# Escherichia coli amiC (N-acetylmuramoyl-L-alanine amidase AmiC)

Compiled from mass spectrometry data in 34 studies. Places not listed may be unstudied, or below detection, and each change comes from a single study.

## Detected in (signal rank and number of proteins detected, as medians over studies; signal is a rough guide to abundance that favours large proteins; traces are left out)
cultured cells (Escherichia coli with Escherichia phage hildybeyeler): #1100 of 2400 (1 study)
cultured cells: #1100 of 2100 (27 studies, middle half 930 to 1300)
cultured cells (Escherichia coli with Escherichia virus T7): #1500 of 2700 (1 study)

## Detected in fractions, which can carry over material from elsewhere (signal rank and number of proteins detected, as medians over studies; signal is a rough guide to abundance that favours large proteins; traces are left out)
cultured cells, extracellular vesicles: #160 of 580 (1 study)

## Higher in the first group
Escherichia coli K-12 cells growing in LB; 90 min outgrowth vs stationary phase (0 min): 4.3× (n=2)
Escherichia coli ATCC 25922 grown to early stationary phase in Mueller-Hinton broth; nitroxoline-resistant mutant M1 vs wild type: 2.4× (n=4)
Escherichia coli ATCC 25922 grown to early stationary phase in Mueller-Hinton broth; nitroxoline-resistant mutant M7 vs wild type: 1.7× (n=4)
Escherichia coli ATCC 25922 grown to early stationary phase in Mueller-Hinton broth; nitroxoline-resistant mutant M10 vs wild type: 3.5× (n=4)
Escherichia coli BW25113 cells grown in M9 minimal medium; argR deletion vs wild type, both in glucose plus casamino acids: 1.8× (n=3)
soluble fraction of E. coli delta metC cells grown in minimal medium to stationary phase; Resc4 expression vs natural metC expression: 2.2× (n=3)

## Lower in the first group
Escherichia coli K-12 cells; editing-deficient IleRS vs wild-type IleRS, both with clpB deletion and valine added: 1.8× (n=4)
Escherichia coli K-12 cells; editing-deficient IleRS vs wild-type IleRS, both with clpB deletion and norvaline added: 1.7× (n=4)
Escherichia coli W3110 Δrha cells carrying a rhamnose-inducible expression vector, grown in LB; periplasmic hGH production (DsbA signal peptide) vs empty vector: 1.9× (n=3)
Escherichia coli W3110 Δrha cells carrying a rhamnose-inducible expression vector, grown in LB; periplasmic hGH production (Hbp signal peptide) vs empty vector: 1.7× (n=3)
Escherichia coli W3110 Δrha cells carrying a rhamnose-inducible expression vector, grown in LB; periplasmic hGH production (OmpA signal peptide) vs empty vector: 2.2× (n=3)